## Felis catus Fibrinogen A-alpha chain (O97640)

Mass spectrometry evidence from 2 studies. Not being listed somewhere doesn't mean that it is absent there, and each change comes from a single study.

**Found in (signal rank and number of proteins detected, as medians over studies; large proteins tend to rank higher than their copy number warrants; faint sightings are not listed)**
  renal medulla	no. 150 of 2400 (1 study)
  blood	no. 36 of 55 (1 study)
  renal cortex	no. 340 of 2600 (1 study)